# Col1a2 – Collagen alpha-2(I) chain, Mus musculus (entries 1 to 166 of 333)

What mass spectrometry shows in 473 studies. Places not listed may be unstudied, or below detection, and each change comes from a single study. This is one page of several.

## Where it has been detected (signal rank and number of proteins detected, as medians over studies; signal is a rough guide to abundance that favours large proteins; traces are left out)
- back skin dermis — #2 of 1900 (1 study)
- humerus — #1 of 240 (1 study)
- subcutaneous white adipose tissue — #6 of 6100 (3 studies, 5 to 69)
- paw skin — #14 of 6900 (2 studies, 5 to 22)
- tendon — #10 of 2300 (3 studies, 1 to 19)
- cornea — #9 of 1000 (2 studies, 2 to 16)
- ear dermis — #13 of 2000 (1 study)
- skin fibroblasts — #22 of 5400 (1 study)
- periodontal ligament — #8 of 500 (1 study)
- calvaria — #25 of 4600 (1 study)
- ileum (Mus musculus with Schistosoma mansoni) — #14 of 1100 (1 study)
- cornea (Mus musculus with Homo sapiens) — #13 of 830 (1 study)
- sciatic nerve — #48 of 5500 (6 studies, 8 to 580)
- flexor digitorum brevis muscle — #28 of 1700 (1 study)
- gonadal adipose tissue — #62 of 6400 (1 study)
- skin — #42 of 2600 (4 studies, 3 to 69)
- cecal submucosal edema — #40 of 2100 (1 study)
- forepaw — #55 of 3500 (1 study)
- circle of Willis — #59 of 4000 (1 study)
- tibialis anterior muscle — #42 of 1900 (4 studies, 27 to 310)
- muscle-tendon junction — #58 of 3400 (1 study)
- adipose tissue — #81 of 6500 (1 study)
- TtT/GF cells — #46 of 2000 (1 study)
- dorsal root ganglion — #100 of 7900 (3 studies, 21 to 3000)
- muscle — #78 of 3500 (2 studies, 67 to 88)
- lung fibroblasts — #110 of 7100 (1 study)
- aorta — #70 of 2800 (6 studies, 11 to 210)
- amniotic fluid — #32 of 530 (1 study)
- intestinal smooth muscle — #44 of 960 (1 study)
- lymph node fibroblastic reticular cells — #80 of 2800 (1 study)
- epididymal white adipose tissue — #130 of 5500 (4 studies, 35 to 1900)
- stomach — #160 of 7700 (3 studies, 75 to 2900)
- thoracic aorta — #140 of 4400 (2 studies, 7 to 270)
- skeletal muscle — #120 of 3200 (16 studies, middle half 52 to 420)
- jejunum — #170 of 5400 (3 studies, 42 to 180)
- 3T3-L1 adipocytes — #140 of 3000 (1 study)
- tenocytes — #210 of 6200 (1 study)
- back skin — #170 of 3600 (1 study)
- intestine — #250 of 7600 (3 studies, 120 to 1600)
- soleus muscle — #150 of 2700 (9 studies, middle half 28 to 210)
- quadriceps muscle — #170 of 3100 (3 studies, 98 to 480)
- large intestine — #260 of 7300 (1 study)
- gonadal white adipocytes — #290 of 7600 (1 study)
- gastrocnemius muscle — #180 of 2300 (8 studies, middle half 45 to 300)
- glomerulus — #250 of 4100 (4 studies, 66 to 390)
- skeletal muscle fibers — #150 of 1500 (3 studies, 93 to 550)
- forearm bone — #340 of 6400 (1 study)
- superior mesenteric artery — #220 of 2400 (1 study)
- NIH-3T3 cells — #310 of 4600 (8 studies, middle half 150 to 580)
- middle cerebral artery — #150 of 1100 (1 study)
- thymus — #410 of 7900 (2 studies, 130 to 700)
- pericytes — #330 of 5000 (1 study)
- embryonic fibroblasts — #340 of 5000 (25 studies, middle half 160 to 790)
- small mesenteric artery — #160 of 1100 (1 study)
- sublingual gland — #310 of 3900 (1 study)
- triceps brachii muscle — #230 of 2000 (1 study)
- ovary — #440 of 6900 (2 studies, 66 to 810)
- CLU177 cells — #340 of 4100 (1 study)
- right atrium — #400 of 5500 (2 studies, 50 to 750)
- brain interstitial fluid — #120 of 510 (1 study)
- pancreas — #500 of 7400 (2 studies, 480 to 520)
- right ventricle — #430 of 4600 (3 studies, 120 to 720)
- cochlea — #230 of 1300 (1 study)
- ascites — #260 of 1500 (2 studies, 240 to 280)
- calvarial osteoblasts — #470 of 4800 (1 study)
- cecum — #450 of 4200 (1 study)
- cerebrospinal fluid — #240 of 1100 (7 studies, 120 to 300)
- urine — #180 of 600 (4 studies, 110 to 1400)
- nucleus pulposus — #480 of 4300 (1 study)
- pelvis — #580 of 6100 (1 study)
- bone marrow stromal cells — #220 of 800 (1 study)
- bone marrow — #420 of 2600 (3 studies, 250 to 670)
- tail tendon — #400 of 2300 (1 study)
- cardiac outflow tract — #650 of 6200 (1 study)
- neural progenitor cells — #410 of 2400 (1 study)
- carotid artery — #150 of 300 (1 study)
- aortic arch — #390 of 1900 (2 studies, 1 to 780)
- lung tumor — #650 of 5000 (2 studies, 110 to 1200)
- Pfa1 cells — #590 of 4100 (1 study)
- cerebral microvessels — #450 of 2300 (1 study)
- intestinal crypt (Paneth cell-enriched) — #300 of 1000 (1 study)
- synovial fluid — #440 of 2000 (1 study)
- heart — #630 of 4000 (26 studies, middle half 390 to 1300)
- blood plasma — #280 of 760 (11 studies, middle half 210 to 360)
- blood serum — #260 of 680 (4 studies, 120 to 430)
- submandibular gland — #650 of 3900 (1 study)
- subcutaneous adipose tissue — #840 of 6200 (2 studies, 27 to 1700)
- cortical astrocytes — #870 of 6500 (1 study)
- corpus callosum — #730 of 4500 (1 study)
- testis — #870 of 5900 (7 studies, 130 to 2400)
- lung — #870 of 5700 (17 studies, middle half 190 to 1700)
- small intestine — #890 of 6000 (2 studies, 320 to 1500)
- spleen — #1000 of 8100 (7 studies, 310 to 5300)
- femur — #710 of 3700 (2 studies, 6 to 1400)
- ileum — #720 of 3600 (2 studies, 12 to 1400)
- brown adipose tissue — #810 of 4500 (10 studies, middle half 230 to 1100)
- kidney — #940 of 5800 (15 studies, middle half 700 to 1500)
- Pfa1 embryonic fibroblasts — #540 of 1900 (1 study)
- left ventricle — #910 of 4600 (5 studies, 170 to 1300)
- lacrimal gland — #520 of 1500 (1 study)
- colon — #880 of 3700 (10 studies, middle half 410 to 1600)
- liver — #1100 of 5200 (63 studies, middle half 700 to 1700)
- cultured microglia — #1300 of 7000 (1 study)
- visceral adipose tissue — #1200 of 6300 (2 studies, 57 to 2400)
- AML cells — #1100 of 5600 (1 study)
- neuroblastoma tumor — #1400 of 8200 (2 studies, 780 to 2000)
- proximal colon — #1200 of 5900 (1 study)
- hepatocellular carcinoma tumor — #530 of 1100 (1 study)
- distal colon — #1300 of 6000 (1 study)
- fibroblasts — #1400 of 6400 (2 studies, 30 to 2700)
- peripheral nerve — #950 of 2900 (1 study)
- granulosa cells — #1000 of 3200 (1 study)
- bronchoalveolar lavage fluid — #580 of 1100 (1 study)
- pancreatic epithelial cells — #1300 of 5400 (1 study)
- kidney tubules — #1400 of 6100 (2 studies, 1200 to 1600)
- prostate — #1000 of 3100 (2 studies, 1000 to 1100)
- LSK hematopoietic stem and progenitor cells — #730 of 1500 (1 study)
- heart left ventricle — #890 of 2200 (4 studies, 260 to 1100)
- aortic root — #960 of 2400 (1 study)
- forebrain — #1700 of 7600 (1 study)
- kidney glomerulus — #1900 of 8800 (1 study)
- embryo head — #1800 of 7400 (1 study)
- diaphragm — #1700 of 6100 (1 study)
- olfactory bulb — #1200 of 2800 (1 study)
- intestinal villus — #720 of 1000 (1 study)
- left atrium — #1600 of 5300 (2 studies, 66 to 3200)
- pulmonary artery smooth muscle cells — #1100 of 2200 (1 study)
- cardiomyocytes — #1700 of 5500 (1 study)
- glomeruli — #2400 of 9700 (1 study)
- cerebral cortex — #2100 of 6700 (6 studies, 900 to 3600)
- RAW264.7 cells — #1400 of 2800 (1 study)
- spinal cord — #1600 of 3400 (4 studies, 640 to 1800)
- saliva — #1500 of 2700 (1 study)
- Hoxb8-FL cells — #1500 of 2600 (1 study)
- splenic red pulp macrophages — #2400 of 6400 (1 study)
- muscle stem cells — #2300 of 5900 (2 studies, 1300 to 3300)
- CT26 cells — #1400 of 2100 (1 study)
- bone marrow-derived macrophages — #2500 of 6500 (3 studies, 1700 to 3900)
- C2C12 myotubes — #1900 of 3800 (3 studies, 1300 to 2500)
- hypothalamus — #2500 of 6300 (3 studies, 2300 to 4100)
- pancreatic islets — #2800 of 7200 (4 studies, 1000 to 5700)
- cortico-hippocampal neurons — #2000 of 3800 (1 study)
- peritoneal exudate cells — #2400 of 4700 (1 study)
- liver endothelial cells — #2200 of 4100 (1 study)
- C2C12 cells — #2700 of 6100 (2 studies, 1200 to 4300)
- bone marrow neutrophils — #2100 of 3400 (1 study)
- sperm — #2300 of 4200 (1 study)
- preosteoclasts — #2700 of 5600 (1 study)
- brain — #2900 of 5900 (18 studies, middle half 1800 to 3400)
- primary myoblasts — #2800 of 5000 (2 studies, 2500 to 3100)
- hippocampus — #2900 of 5500 (11 studies, middle half 2100 to 4000)
- bone marrow pro/pre-B cells — #2600 of 4200 (1 study)
- NCU10K cells — #2400 of 3600 (1 study)
- preMegE bone marrow progenitors — #2600 of 4200 (1 study)
- prefrontal cortex — #3200 of 6200 (3 studies, 3100 to 3800)
- head — #3200 of 5800 (1 study)
- cerebellum — #3300 of 6000 (3 studies, 2800 to 3300)
- CD4+ T cells — #3600 of 7400 (3 studies, 530 to 3900)
- naive CD4+ T cells — #2900 of 4500 (1 study)
- hepatocytes — #2700 of 3900 (3 studies, 1600 to 3600)
- hippocampal graft (Homo sapiens with Mus musculus) — #3800 of 7600 (1 study)
- pancreatic cancer organoids — #3200 of 5100 (1 study)
- liver-recruited macrophages — #3000 of 4600 (1 study)
- mammary xenograft tumor (Homo sapiens with Mus musculus) — #4100 of 8100 (1 study)
- thalamus — #4500 of 8800 (1 study)
- T cells — #3600 of 5500 (2 studies, 2400 to 4800)